Met-Val

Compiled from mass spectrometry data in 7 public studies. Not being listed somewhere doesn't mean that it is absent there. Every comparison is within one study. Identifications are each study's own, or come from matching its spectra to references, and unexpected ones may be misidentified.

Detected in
* feces (Homo sapiens)  3 studies
* jejunum lumen (Homo sapiens)  1 study
* stool (Homo sapiens)  1 study
* duodenum (Mus musculus)  1 study
* feces (Mus musculus)  1 study
* small intestinal content (Mus musculus)  1 study